## LIN52 (Protein lin-52 homolog), Homo sapiens

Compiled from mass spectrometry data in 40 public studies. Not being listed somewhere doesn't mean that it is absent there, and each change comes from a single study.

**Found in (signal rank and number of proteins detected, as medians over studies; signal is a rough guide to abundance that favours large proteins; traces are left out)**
- germinal vesicle oocytes: rank 2800 of 6000 (1 study)
- 2-cell embryo: rank 3100 of 6100 (1 study)
- mobilized peripheral blood CD34+ cells: rank 4400 of 8300 (1 study)
- PANC-1 cells: rank 4700 of 8500 (2 studies, 4500 to 5000)
- ovarian tumor: rank 5000 of 8900 (1 study)
- RC-K8 cells: rank 4700 of 7800 (1 study)
- NCI-H929 cells: rank 5300 of 8500 (1 study)
- HEK293 cells: rank 5300 of 8200 (3 studies, 4900 to 5300)
- HAP1 cells: rank 5000 of 7100 (1 study)
- D283 Med cells: rank 5800 of 9600 (1 study)
- Flp-In 293 cells: rank 5200 of 7700 (1 study)
- colon organoids: rank 5200 of 7500 (1 study)
- leukemic stem/progenitor cells: rank 5300 of 7800 (1 study)
- MM.1S cells: rank 5500 of 8300 (1 study)
- mammary xenograft tumor (Homo sapiens with Mus musculus): rank 5600 of 8100 (1 study)
- colorectal tumor: rank 6900 of 10000 (1 study)
- LS180 cells: rank 7400 of 11000 (1 study)

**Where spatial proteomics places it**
- nucleus: NCI-H1568 cells, NCI-H1975 cells, NCI-H2009 cells, NCI-H727 cells, HEK293 cells
- nucleosol: HCC827 cells, MCF7 cells, NCI-H322 cells

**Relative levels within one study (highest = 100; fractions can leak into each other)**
- haematopoietic and lymphoid cancer cell lines 100, bone cancer cell lines 93, esophagus cancer cell lines 81, autonomic ganglia cancer cell lines 74, down to biliary tract cancer cell lines 28

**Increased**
- heat shock vs control — crude chromatin fraction of human HEK293 cells — 3.1-fold (n=3)
- chronic heat stress 39 °C for 1 day vs 37 °C, wild type — human HEK293T cells — 1.8-fold (n=3)
- chronic heat stress 39 °C for 4 days vs 37 °C, Hsp90β knockout — human HEK293T cells — 2.2-fold (n=3)
- MG132 vs DMSO in complete medium — human HEK293T cells — 1.6-fold (n=4)
- day 11 of differentiation vs day 0 iPSCs — human Ff-I01 iPSCs differentiated into hepatocyte-like cells in 2D culture — 2.3-fold (n=3)

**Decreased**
- cisplatin vs dimethylformamide vehicle — human A549 lung carcinoma cells — 1.9-fold (n=5)
- narciclasine (24 h) vs DMSO — human HMC3 microglial cells — 1.8-fold (n=3)
- RMC-7977 (168 h) vs DMSO — human PANC-1 pancreatic cancer cells — 1.7-fold (n=3)
- compound T (48 h) vs DMSO — human PC3 cells — 1.8-fold (n=3)
- MPP8 knockout vs non-targeting control — human SK-N-BE2 neuroblastoma cells expressing Cas9 — quantified only in NTC control (n=3)

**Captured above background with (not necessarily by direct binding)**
- anti-IGF2BP3 pull-down vs control IgG, DMSO vehicle — anti-IGF2BP3 or control IgG immunoprecipitates from human HCT116 cells — quantified only in IGF2BP3 DMSO (n=3)
- anti-IGF2BP3 pull-down vs control IgG, tunicamycin — anti-IGF2BP3 or control IgG immunoprecipitates from human HCT116 cells — quantified only in IGF2BP3 tunicamycin (n=3)
- anti-IGF2BP3 pull-down with RNase wash vs control IgG, DMSO vehicle — anti-IGF2BP3 or control IgG immunoprecipitates from human HCT116 cells — quantified only in IGF2BP3 DMSO RNase (n=3)

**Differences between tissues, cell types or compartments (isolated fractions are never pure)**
- nucleus vs cytosol, resting cells — Homo sapiens CD4+ T cells — 2.3-fold higher (n=3)

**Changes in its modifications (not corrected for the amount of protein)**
- K106 acetylation (Q52LA3): MS-275 (3 µM, 24 h) vs untreated — human HAP1 cells — 1.4-fold lower (n=3)
- S28 phosphorylation (Q52LA3): MRTX1257 (24 h) vs DMSO — human NCI-H358 lung cancer cells — 1.4-fold higher (n=4)
- S28 phosphorylation (Q52LA3): 2 µM rosiglitazone vs solvent control — differentiated human SGBS adipocytes at day 12 — 2.4-fold higher (n=4)
- S28 phosphorylation (Q52LA3): MRTX1257 (24 h) vs DMSO — human SW837 colorectal cancer cells — 1.3-fold higher (n=4)
- S52 phosphorylation (Q52LA3): kinase-dead DYRK1A(K188R)-SFB vs wild-type DYRK1A-SFB overexpression — human RPE-1 retinal pigment epithelial cells — 2.9-fold higher (n=4)
- S53 phosphorylation (Q52LA3): cisplatin for 24 h vs untreated, V5-CT45 cells — human OVCAR5 ovarian cancer cells — 1.9-fold lower (n=4)
- S53 phosphorylation (Q52LA3): vvDD-IL2 vaccinia virus infection vs mock — human PANC-1 pancreatic carcinoma cells — 1.4-fold lower (n=4)
- S53 phosphorylation (Q52LA3): DYRK1B-SFB overexpression (doxycycline, 36 h) vs DYRK1B control line — human RPE1 epithelial cells — 1.3-fold lower (n=2)
- S53 phosphorylation (Q52LA3): LB-100 (4 µM, 12 h) vs untreated — human SW-480 colorectal adenocarcinoma cells — 7.6-fold lower (n=4)